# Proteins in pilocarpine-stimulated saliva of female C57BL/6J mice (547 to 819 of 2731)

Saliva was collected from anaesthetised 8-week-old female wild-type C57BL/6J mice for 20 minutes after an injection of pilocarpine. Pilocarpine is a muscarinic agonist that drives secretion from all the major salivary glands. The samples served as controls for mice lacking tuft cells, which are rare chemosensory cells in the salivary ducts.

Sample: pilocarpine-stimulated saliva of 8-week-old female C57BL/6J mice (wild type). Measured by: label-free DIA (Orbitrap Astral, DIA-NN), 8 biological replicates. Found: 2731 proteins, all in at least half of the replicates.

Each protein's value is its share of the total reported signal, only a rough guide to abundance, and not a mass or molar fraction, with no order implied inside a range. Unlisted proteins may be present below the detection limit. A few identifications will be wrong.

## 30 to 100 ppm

| gene | description |
| --- | --- |
| Abhd14b | Putative protein-lysine deacylase ABHD14B |
| Acaa2 | 3-ketoacyl-CoA thiolase, mitochondrial |
| Acadm | Medium-chain specific acyl-CoA dehydrogenase, mitochondrial |
| Acly | ATP-citrate synthase |
| Aco2 | Aconitate hydratase, mitochondrial |
| Acot1 | Acyl-coenzyme A thioesterase 1 |
| Acp3 | Prostatic acid phosphatase |
| Actn1 | Alpha-actinin-1 |
| Adpgk | ADP-dependent glucokinase |
| Adss2 | Adenylosuccinate synthetase isozyme 2 |
| Afm | Afamin |
| Ahcy | Adenosylhomocysteinase |
| Akr1b1 | Aldo-keto reductase family 1 member B1 |
| Alad | Delta-aminolevulinic acid dehydratase |
| Aldh2 | Aldehyde dehydrogenase, mitochondrial |
| Ambp | Protein AMBP |
| Anp32a | Acidic leucine-rich nuclear phosphoprotein 32 family member A |
| Anpep | Aminopeptidase N |
| Anxa3 | Annexin A3 |
| Anxa4 | Annexin A4 |
| Anxa8 | Annexin A8 |
| Ap1b1 | AP-1 complex subunit beta-1 |
| Apoe | Apolipoprotein E |
| App | Amyloid-beta precursor protein |
| Aprt | Adenine phosphoribosyltransferase |
| Arpc1a | Actin-related protein 2/3 complex subunit 1A |
| Arpc1b | Actin-related protein 2/3 complex subunit 1B |
| Atic | Bifunctional purine biosynthesis protein ATIC |
| Atp1b1 | Sodium/potassium-transporting ATPase subunit beta-1 |
| Atr | Serine/threonine-protein kinase ATR |
| Azgp1 | Zinc-alpha-2-glycoprotein |
| Bag2 | BAG family molecular chaperone regulator 2 |
| Bag3 | BAG family molecular chaperone regulator 3 |
| Blvrb | Flavin reductase (NADPH) |
| Bpifb4 | BPI fold-containing family B member 4 |
| Ca13 | Carbonic anhydrase 13 |
| Ca2 | Carbonic anhydrase 2 |
| Calu | Calumenin |
| Capn2 | Calpain-2 catalytic subunit |
| Cat | Catalase |
| Cbr2 | Carbonyl reductase [NADPH] 2 |
| Ccs | Copper chaperone for superoxide dismutase |
| Cct2 | T-complex protein 1 subunit beta |
| Cct4 | T-complex protein 1 subunit delta |
| Cct5 | T-complex protein 1 subunit epsilon |
| Cct6a | T-complex protein 1 subunit zeta |
| Cdh1 | Cadherin-1 |
| Cdo1 | Cysteine dioxygenase type 1 |
| Ceacam1 | Cell adhesion molecule CEACAM1 |
| Cfb | Complement factor B |
| Cfh | Complement factor H |
| Cfi | Complement factor I |
| Chad | Chondroadherin |
| Clic3 | Chloride intracellular channel protein 3 |
| Cltb | Clathrin light chain B |
| Clu | Clusterin |
| Cndp2 | Cytosolic non-specific dipeptidase |
| Col7a1 | Collagen alpha-1(VII) chain |
| Coro1c | Coronin-1C |
| Cox6c | Cytochrome c oxidase subunit 6C |
| Cpq | Carboxypeptidase Q |
| Crabp2 | Cellular retinoic acid-binding protein 2 |
| Crip1 | Cysteine-rich protein 1 |
| Crot | Peroxisomal carnitine O-octanoyltransferase |
| Ctsa | Lysosomal protective protein |
| Ctsg | Cathepsin G |
| Ctsh | Pro-cathepsin H |
| Ctsz | Cathepsin Z |
| Cyba | Cytochrome b-245 light chain |
| Cybb | NADPH oxidase 2 |
| Cyfip1 | Cytoplasmic FMR1-interacting protein 1 |
| Dars1 | Aspartate--tRNA ligase, cytoplasmic |
| Ddt | D-dopachrome decarboxylase |
| Ddx39b | Spliceosome RNA helicase Ddx39b |
| Ddx3x | ATP-dependent RNA helicase DDX3X |
| Ddx5 | Probable ATP-dependent RNA helicase DDX5 |
| Dld | Dihydrolipoyl dehydrogenase, mitochondrial |
| Dlst | Dihydrolipoyllysine-residue succinyltransferase component of 2-oxoglutarate dehydrogenase complex, mitochondrial |
| Dnaja2 | DnaJ homolog subfamily A member 2 |
| Dync1h1 | Cytoplasmic dynein 1 heavy chain 1 |
| Eif2s1 | Eukaryotic translation initiation factor 2 subunit 1 |
| Eml2 | Echinoderm microtubule-associated protein-like 2 |
| Eps8l1 | Epidermal growth factor receptor kinase substrate 8-like protein 1 |
| Eps8l2 | Epidermal growth factor receptor kinase substrate 8-like protein 2 |
| Erp44 | Endoplasmic reticulum resident protein 44 |
| Etf1 | Eukaryotic peptide chain release factor subunit 1 |
| F2 | Prothrombin |
| Fau | Ubiquitin-like FUBI-ribosomal protein eS30 fusion protein |
| Fbp2 | Fructose-1,6-bisphosphatase isozyme 2 |
| Fh | Fumarate hydratase, mitochondrial |
| Fkbp2 | Peptidyl-prolyl cis-trans isomerase FKBP2 |
| Flg | Filaggrin |
| Fn1 | Fibronectin |
| Folr1 | Folate receptor alpha |
| Furin | Furin |
| Ganc | Neutral alpha-glucosidase C |
| Gdi1 | Rab GDP dissociation inhibitor alpha |
| Glod4 | Glyoxalase domain-containing protein 4 |
| Glrx3 | Glutaredoxin-3 |
| Gmppb | Mannose-1-phosphate guanylyltransferase catalytic subunit beta |
| Got1 | Aspartate aminotransferase, cytoplasmic |
| Gphn | Gephyrin |
| Gpx1 | Glutathione peroxidase 1 |
| Gpx2 | Glutathione peroxidase 2 |
| Gpx3 | Glutathione peroxidase 3 |
| Grhpr | Glyoxylate reductase/hydroxypyruvate reductase |
| Gspt1 | Eukaryotic peptide chain release factor GTP-binding subunit ERF3A |
| Gss | Glutathione synthetase |
| Gstp1 | Glutathione S-transferase P 1 |
| H2-Q10 | H-2 class I histocompatibility antigen, Q10 alpha chain |
| Hars1 | Histidine--tRNA ligase, cytoplasmic |
| Hebp2 | Heme-binding protein 2 |
| Hint1 | Adenosine 5'-monophosphoramidase HINT1 |
| Hip1r | Huntingtin-interacting protein 1-related protein |
| Hk1 | Hexokinase-1 |
| Hmgb1 | High mobility group protein B1 |
| Hmgn2 | Non-histone chromosomal protein HMG-17 |
| Hnrnpa3 | Heterogeneous nuclear ribonucleoprotein A3 |
| Hnrnpd | Heterogeneous nuclear ribonucleoprotein D0 |
| Hnrnpu | Heterogeneous nuclear ribonucleoprotein U |
| Hrg | Histidine-rich glycoprotein |
| Hspa4 | Heat shock 70 kDa protein 4 |
| Hspa9 | Stress-70 protein, mitochondrial |
| Idi1 | Isopentenyl-diphosphate Delta-isomerase 1 |
| Igf2r | Cation-independent mannose-6-phosphate receptor |
| Il1rap | Interleukin-1 receptor accessory protein |
| Il36b | Interleukin-36 beta |
| Il36g | Interleukin-36 gamma |
| Inhca | Inhibitor of carbonic anhydrase |
| Isg15 | Ubiquitin-like protein ISG15 |
| Ist1 | IST1 homolog |
| Itgam | Integrin alpha-M |
| Itgb2 | Integrin beta-2 |
| Itih2 | Inter-alpha-trypsin inhibitor heavy chain H2 |
| Itih4 | Inter alpha-trypsin inhibitor, heavy chain 4 |
| Jchain | Immunoglobulin J chain |
| Kifc3 | Kinesin-like protein KIFC3 |
| Klk7 | Kallikrein-7 |
| Kpnb1 | Importin subunit beta-1 |
| Krt73 | Keratin, type II cytoskeletal 73 |
| Krt77 | Keratin, type II cytoskeletal 1b |
| Krt81 | Keratin, type II cuticular Hb1 |
| Lancl1 | Glutathione S-transferase LANCL1 |
| Ldhb | L-lactate dehydrogenase B chain |
| Lgals3bp | Galectin-3-binding protein |
| Lgalsl | Galectin-related protein |
| Lipf | Gastric triacylglycerol lipase |
| Lman2 | Vesicular integral-membrane protein VIP36 |
| Lrch3 | DISP complex protein LRCH3 |
| Lsp1 | Lymphocyte-specific protein 1 |
| Macroh2a1 | Core histone macro-H2A.1 |
| Mapk3 | Mitogen-activated protein kinase 3 |
| Mdp1 | Magnesium-dependent phosphatase 1 |
| Metap2 | Methionine aminopeptidase 2 |
| Mme | Neprilysin |
| Mmp8 | Neutrophil collagenase |
| Mocos | Molybdenum cofactor sulfurase |
| Mtco2 | Cytochrome c oxidase subunit 2 |
| Mtpn | Myotrophin |
| Mvp | Major vault protein |
| Mydgf | Myeloid-derived growth factor |
| Myl1 | Myosin light chain 1/3, skeletal muscle isoform |
| Mylk | Myosin light chain kinase, smooth muscle |
| Naca | Nascent polypeptide-associated complex subunit alpha, muscle-specific form |
| Naga | Alpha-N-acetylgalactosaminidase |
| Nedd8 | Ubiquitin-like protein NEDD8 |
| Niban2 | Protein Niban 2 |
| Npm1 | Nucleophosmin |
| Nt5e | 5'-nucleotidase |
| Ola1 | Obg-like ATPase 1 |
| Otub1 | Ubiquitin thioesterase OTUB1 |
| Oxct1 | Succinyl-CoA:3-ketoacid coenzyme A transferase 1, mitochondrial |
| P01864 | Ig gamma-2A chain C region secreted form |
| P01878 | Ig alpha chain C region |
| P03987 | Ig gamma-3 chain C region |
| Padi1 | Protein-arginine deiminase type-1 |
| Pafah1b1 | Platelet-activating factor acetylhydrolase IB subunit beta |
| Pdcd10 | Programmed cell death protein 10 |
| Pdcd6ip | Programmed cell death 6-interacting protein |
| Pdia4 | Protein disulfide-isomerase A4 |
| Pgm1 | Phosphoglucomutase-1 |
| Pgp | Glycerol-3-phosphate phosphatase |
| Phgdh | D-3-phosphoglycerate dehydrogenase |
| Pir | Pirin |
| Pitpna | Phosphatidylinositol transfer protein alpha isoform |
| Pkp3 | Plakophilin-3 |
| Plcd1 | 1-phosphatidylinositol 4,5-bisphosphate phosphodiesterase delta-1 |
| Ppif | Peptidyl-prolyl cis-trans isomerase F, mitochondrial |
| Ppp2ca | Serine/threonine-protein phosphatase 2A catalytic subunit alpha isoform |
| Ppp2r1a | Serine/threonine-protein phosphatase 2A 65 kDa regulatory subunit A alpha isoform |
| Ppp2r2a | Serine/threonine-protein phosphatase 2A 55 kDa regulatory subunit B alpha isoform |
| Prep | Prolyl endopeptidase |
| Prtn3 | Myeloblastin |
| Psat1 | Phosphoserine aminotransferase |
| Psca | Prostate stem cell antigen |
| Psma5 | Proteasome subunit alpha type-5 |
| Psmb3 | Proteasome subunit beta type-3 |
| Psmb8 | Proteasome subunit beta type-8 |
| Psmc3 | 26S proteasome regulatory subunit 6A |
| Psmc5 | 26S proteasome regulatory subunit 8 |
| Psmd13 | 26S proteasome non-ATPase regulatory subunit 13 |
| Psmd14 | 26S proteasome non-ATPase regulatory subunit 14 |
| Psmd2 | 26S proteasome non-ATPase regulatory subunit 2 |
| Psmd7 | 26S proteasome non-ATPase regulatory subunit 7 |
| Ptbp1 | Polypyrimidine tract-binding protein 1 |
| Ptges3 | Prostaglandin E synthase 3 |
| Rab14 | Ras-related protein Rab-14 |
| Rab3d | Ras-related protein Rab-3D |
| Rnase1 | Ribonuclease pancreatic |
| Rpe | Ribulose-phosphate 3-epimerase |
| Rpl13a | Large ribosomal subunit protein uL13 |
| Rpl15 | Large ribosomal subunit protein eL15 |
| Rpl23 | Large ribosomal subunit protein uL14 |
| Rpl31 | Large ribosomal subunit protein eL31 |
| Rpl34 | Large ribosomal subunit protein eL34 |
| Rpl7a | Large ribosomal subunit protein eL8 |
| Rps18 | Small ribosomal subunit protein uS13 |
| Rps19 | Small ribosomal subunit protein eS19 |
| Rps20 | Small ribosomal subunit protein uS10 |
| Rps21 | Small ribosomal subunit protein eS21 |
| Rps27 | Small ribosomal subunit protein eS27 |
| Rps4x | Small ribosomal subunit protein eS4 |
| S100a13 | Protein S100-A13 |
| S100a4 | Protein S100-A4 |
| Samhd1 | Deoxynucleoside triphosphate triphosphohydrolase SAMHD1 |
| Sar1b | Small COPII coat GTPase SAR1B |
| Sars1 | Serine--tRNA ligase, cytoplasmic |
| Scel | Sciellin |
| Septin7 | Septin-7 |
| Septin8 | Septin-8 |
| Serbp1 | SERPINE1 mRNA-binding protein 1 |
| Serpina6 | Corticosteroid-binding globulin |
| Serpina9 | Serpin A9 |
| Serpinb6 | Serpin B6 |
| Serpinf2 | Alpha-2-antiplasmin |
| Slc25a3 | Solute carrier family 25 member 3 |
| Smpdl3a | Cyclic GMP-AMP phosphodiesterase SMPDL3A |
| Snrpd2 | Small nuclear ribonucleoprotein Sm D2 |
| Sord | Sorbitol dehydrogenase |
| Sprr2d | Small proline-rich protein 2D |
| Sri | Sorcin |
| Ssr1 | Translocon-associated protein subunit alpha |
| Ssrp1 | FACT complex subunit SSRP1 |
| Stg | Uncharacterized protein C6orf15 homolog |
| Stip1 | Stress-induced-phosphoprotein 1 |
| Stx7 | Syntaxin-7 |
| Sumo2 | Small ubiquitin-related modifier 2 |
| Tars1 | Threonine--tRNA ligase 1, cytoplasmic |
| Tcaf2 | TRPM8 channel-associated factor 2 |
| Tcp1 | T-complex protein 1 subunit alpha |
| Thbs1 | Thrombospondin-1 |
| Tjp2 | Tight junction protein 2 |
| Tlcd3a | TLC domain-containing protein 3A |
| Tmem109 | Voltage-gated monoatomic cation channel TMEM109 |
| Tmem43 | Transmembrane protein 43 |
| Tpd52 | Tumor protein D52 |
| Tst | Thiosulfate sulfurtransferase |
| Tubb2a | Tubulin beta-2A chain |
| Uqcrc1 | Cytochrome b-c1 complex subunit 1, mitochondrial |
| Usp5 | Ubiquitin carboxyl-terminal hydrolase 5 |
| Vamp8 | Vesicle-associated membrane protein 8 |
| Vars1 | Valine--tRNA ligase |
| Vasp | Vasodilator-stimulated phosphoprotein |
| Vat1 | Synaptic vesicle membrane protein VAT-1 homolog |
| Vdac2 | Non-selective voltage-gated ion channel VDAC2 |
| Vdac3 | Non-selective voltage-gated ion channel VDAC3 |
| Vps26a | Vacuolar protein sorting-associated protein 26A |
| Vps35 | Vacuolar protein sorting-associated protein 35 |
| Vtn | Vitronectin |
| Xpnpep1 | Xaa-Pro aminopeptidase 1 |
| Ybx3 | Y-box-binding protein 3 |
| Ywhah | 14-3-3 protein eta |
| Ywhaq | 14-3-3 protein theta |